== Fh Fumarate hydratase, mitochondrial in Cricetulus griseus ==

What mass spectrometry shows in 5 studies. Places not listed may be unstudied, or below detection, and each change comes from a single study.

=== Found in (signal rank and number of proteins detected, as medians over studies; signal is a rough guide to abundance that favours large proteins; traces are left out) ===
* CHO-K1 cells: rank 320 of 3700 (4 studies, 72 to 410)
* CHO cells: rank 180 of 1100 (1 study)
* CHO-K1GS cells: rank 370 of 4700 (1 study)